**GLMN (Glomulin, FKBP associated protein) in Sus scrofa [A0A5G2QKN2]**

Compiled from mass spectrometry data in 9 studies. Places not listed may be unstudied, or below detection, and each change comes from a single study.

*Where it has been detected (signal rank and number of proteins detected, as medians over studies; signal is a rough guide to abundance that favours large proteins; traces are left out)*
heart — rank 670 of 2400 (1 study)
oocytes — rank 890 of 1700 (1 study)
cerebral cortex — rank 1800 of 4600 (1 study)
sperm — rank 1200 of 1800 (1 study)
pituitary gland — rank 2700 of 6400 (1 study)
pancreas — rank 2900 of 6500 (2 studies, 2800 to 3000)
caudate nucleus — rank 3300 of 5100 (1 study)
pancreatic ductal organoids — rank 4400 of 8300 (1 study)
longissimus dorsi muscle — rank 3500 of 5100 (1 study)

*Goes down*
longissimus dorsi muscle of large-body Lijiang pigs | 6 months vs 0 months old, large-body Lijiang pigs | 1.7x (n=3)